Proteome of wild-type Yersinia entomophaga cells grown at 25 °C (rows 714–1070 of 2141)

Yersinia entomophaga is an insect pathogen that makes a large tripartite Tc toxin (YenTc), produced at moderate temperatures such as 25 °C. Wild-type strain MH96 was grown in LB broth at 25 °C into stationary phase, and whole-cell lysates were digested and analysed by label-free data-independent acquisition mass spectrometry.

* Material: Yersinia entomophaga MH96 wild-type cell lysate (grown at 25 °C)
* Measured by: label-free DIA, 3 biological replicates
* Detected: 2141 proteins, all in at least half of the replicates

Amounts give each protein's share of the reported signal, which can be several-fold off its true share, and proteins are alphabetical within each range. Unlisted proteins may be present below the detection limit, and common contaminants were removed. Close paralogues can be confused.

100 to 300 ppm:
Symbol,Name
aguA,
apt,
argE,
arnB,
aroA,
aroB,
aroC,
asnA,
atpF,
azoR,
bioD,
carA,
cmk,
cmoB,
copA,
cpxP,
crl,
cutC,
cysE,
cysI,
cysJ,
cysN,
dapB,
dbpA,
dcyD,
ddl,
dld,
dppF,
engB,
erpA,
fadH,
fadI,
fcl,
fdhE,
ffh,
fmt,
folA,
fruK,
ftsA,
ftsE,
ftsY,
fumC,
gabD,
glgA,
glnP,
glnQ,
glpB,
glpG,
gltB,
gpmB,
guaC,
helD,
hemC,
hemE,
hutU,
ilvA,
ispF,
ispH,
kdpB,
kdsB,
ksgA,
lapA,
leuA,
lexA,
lipA,
lpoA,
lptA,
lpxM,
mdoG,
metJ,
metL,
metN,
minC,
mnmA,
mraY,
mraZ,
mtnN,
mukE,
murC,
murE,
murF,
murG,
murQ,
mutS,
nadE,
nagB,
nanT,
napA,
nfo,
nhaR,
nrdR,
nudF,
obgE,
orn,
panB,
panD,
pcnB,
pepT,
PL78_00030,
PL78_00640,
PL78_00680,
PL78_00715,
PL78_00755,
PL78_00805,
PL78_00865,
PL78_00905,
PL78_00940,
PL78_00980,
PL78_00995,
PL78_01060,
PL78_01100,
PL78_01195,
PL78_01205,
PL78_01255,
PL78_01295,
PL78_01385,
PL78_01590,
PL78_01730,
PL78_01800,
PL78_01855,
PL78_01865,
PL78_01885,
PL78_02005,
PL78_02030,
PL78_02055,
PL78_02075,
PL78_02080,
PL78_02185,
PL78_02200,
PL78_02220,
PL78_02330,
PL78_02430,
PL78_02505,
PL78_02640,
PL78_02715,
PL78_02800,
PL78_02970,
PL78_03085,
PL78_03180,
PL78_03245,
PL78_03260,
PL78_03330,
PL78_03655,
PL78_03950,
PL78_04315,
PL78_04320,
PL78_04325,
PL78_04345,
PL78_04365,
PL78_04535,
PL78_04650,
PL78_04695,
PL78_04755,
PL78_04845,
PL78_04965,
PL78_04970,
PL78_04985,
PL78_05065,
PL78_05285,
PL78_05370,
PL78_05490,
PL78_05545,
PL78_05680,
PL78_05855,
PL78_05930,
PL78_06525,
PL78_07105,
PL78_07310,
PL78_07395,
PL78_07515,
PL78_07710,
PL78_07855,
PL78_07885,
PL78_07905,
PL78_08075,
PL78_08260,
PL78_08355,
PL78_08480,
PL78_08535,
PL78_09005,
PL78_09040,
PL78_09370,
PL78_09475,
PL78_09510,
PL78_09595,
PL78_09600,
PL78_09745,
PL78_09775,
PL78_09890,
PL78_09935,
PL78_10320,
PL78_10480,
PL78_10485,
PL78_10505,
PL78_10535,
PL78_10540,
PL78_10585,
PL78_10645,
PL78_10655,
PL78_10740,
PL78_10840,
PL78_10865,
PL78_10875,
PL78_10930,
PL78_11130,
PL78_11525,
PL78_11755,
PL78_11840,
PL78_11885,
PL78_11960,
PL78_12195,
PL78_12215,
PL78_12240,
PL78_12250,
PL78_12850,
PL78_12915,
PL78_12925,
PL78_12935,
PL78_12940,
PL78_13165,
PL78_13260,
PL78_13305,
PL78_13420,
PL78_13425,
PL78_13600,
PL78_13640,
PL78_13925,
PL78_13935,
PL78_14170,
PL78_14185,
PL78_14855,
PL78_14860,
PL78_14955,
PL78_15135,
PL78_15230,
PL78_15375,
PL78_15480,
PL78_15490,
PL78_15525,
PL78_15585,
PL78_15710,
PL78_15825,
PL78_15920,
PL78_15930,
PL78_15945,
PL78_15970,
PL78_16175,
PL78_16190,
PL78_16355,
PL78_16360,
PL78_16515,
PL78_16590,
PL78_16645,
PL78_16670,
PL78_16710,
PL78_16800,
PL78_17025,
PL78_17125,
PL78_17165,
PL78_17215,
PL78_17395,
PL78_17455,
PL78_17505,
PL78_17540,
PL78_17550,
PL78_17555,
PL78_17745,
PL78_17780,
PL78_17810,
PL78_17935,
PL78_18040,
PL78_18575,
PL78_18685,
PL78_18870,
PL78_18880,
PL78_18900,
PL78_18985,
PL78_19015,
PL78_19050,
PL78_19070,
plsB,
pmbA,
polA,
poxB,
prfC,
prmA,
proA,
proC,
proX,
pth,
purD,
purE,
purF,
purH,
purL,
purR,
purU,
pyrD,
pyrF,
pyrI,
queA,
rapA,
rapZ,
rcsB,
rdgC,
relA,
rhlE,
RHS2,RHS2
rimM,
rimP,
rlmB,
rlmG,
rlmJ,
rlpA,
rluD,
rnb,
rnd,
rph,
rpmC,
rrmJ,
rseB,
rsgA,
rsmC,
rsmH,
sdhD,
secE,
selD,
serB,
speD,
sstT,
sufA,
sufC,
surE,
tgt,
thrB,
tolQ,
tolR,
tppB,
trhO,
trmE,
trpF,
truD,
ubiB,
uup,
uvrA,
wecB,
wzzE,
ygfZ,
zipA,
zntA,

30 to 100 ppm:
* cdd
* PL78_04820
* PL78_05410
* PL78_09625
* proB
* thyA
* zapA